== CWH43, PGAP2-interacting protein in Homo sapiens [Q9H720] ==

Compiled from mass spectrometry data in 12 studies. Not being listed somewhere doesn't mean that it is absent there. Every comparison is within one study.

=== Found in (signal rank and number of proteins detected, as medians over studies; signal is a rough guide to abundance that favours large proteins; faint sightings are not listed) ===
organotypic epidermis  no. 2000 of 6700 (1 study)
epidermis  no. 1100 of 1900 (1 study)
skin organoid epidermis  no. 2600 of 7100 (1 study)
VCaP cells  no. 2500 of 6300 (2 studies, 2000 to 3100)
colon goblet cells  no. 4500 of 6800 (1 study)

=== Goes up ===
differentiated cells vs stem cells, in differentiated epithelial cells of human colon organoids grown in vitro vs stem cells of human colon organoids grown in vitro: 2.8-fold (n=3)
colorectal cancer vs no lesion, in stool from people with a positive fecal immunochemical test: 1.8-fold (n=46)

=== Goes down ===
colon tumour vs non-tumour mucosa, in extracellular vesicles isolated from the interstitium of human colon tissue: 2-fold (n=10)
STIL vs FOXJ1-negative epithelium, in laser-microdissected epithelial cells from human fallopian tube lesions and high-grade serous carcinoma: 2.9-fold (n=8)
invasive carcinoma vs FOXJ1-negative epithelium, in laser-microdissected epithelial cells from human fallopian tube lesions and high-grade serous carcinoma: quantified only in FOXJ1 negative (n=6)
day 10 of neuronal differentiation vs undifferentiated iPSCs, in human KOLF2.1J iPSCs differentiated into neurons in culture: 5.5-fold (n=5)
day 21 of neuronal differentiation vs undifferentiated iPSCs, in human KOLF2.1J iPSCs differentiated into neurons in culture: quantified only in day 0 (n=5)

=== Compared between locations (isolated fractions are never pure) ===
cultured fibroblasts vs cultured keratinocytes, in Homo sapiens: quantified only in keratinocytes (n=5)
FOXJ1-positive vs FOXJ1-negative epithelium, in laser-microdissected epithelial cells from human fallopian tube lesions and high-grade serous carcinoma: 3.7-fold higher (n=25)

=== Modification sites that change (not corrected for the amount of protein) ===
S175 phosphorylation (Q9H720): vvDD-IL2 vaccinia virus infection vs mock, in human PANC-1 pancreatic carcinoma cells: 1.5-fold lower (n=4)